## Ltv1, Protein LTV1 homolog in Rattus norvegicus [Q68FR7]

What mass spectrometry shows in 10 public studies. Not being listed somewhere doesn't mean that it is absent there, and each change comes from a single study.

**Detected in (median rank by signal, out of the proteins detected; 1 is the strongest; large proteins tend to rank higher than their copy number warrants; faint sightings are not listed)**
- heart primordium | no. 1400 of 7200 (1 study)
- primitive heart tube | no. 1600 of 7100 (1 study)
- INS-1 cells | no. 1700 of 5000 (1 study)
- PC12 cells | no. 1600 of 2900 (2 studies, 1300 to 1900)
- astrocytes | no. 1800 of 3700 (1 study)
- INS-1 832/13 cells | no. 1800 of 3200 (1 study)
- cardiomyocytes | no. 2100 of 4000 (1 study)
- INS-1E cells | no. 4200 of 10000 (1 study)
- cultured neuronal cells | no. 3700 of 6300 (1 study)

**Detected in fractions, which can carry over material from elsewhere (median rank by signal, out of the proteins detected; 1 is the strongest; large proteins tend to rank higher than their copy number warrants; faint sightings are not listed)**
- INS-1E cells, cytoplasm | no. 2000 of 6800 (1 study)

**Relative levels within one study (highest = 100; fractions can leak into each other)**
- fractions of INS-1E cells: cytoplasm 100, whole 29, nucleus 9, membranes 9

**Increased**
- 24 h after oleic acid vs before treatment [lung tissue of rats]: 1.8× (n=3)

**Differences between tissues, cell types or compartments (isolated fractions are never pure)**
- cytoplasm vs total lysate [Rattus norvegicus INS-1E cells]: 2.4× higher (n=3)
- membrane fraction vs total lysate [Rattus norvegicus INS-1E cells]: 4.1× lower (n=3)
- nucleus vs total lysate [Rattus norvegicus INS-1E cells]: 3.4× lower (n=3)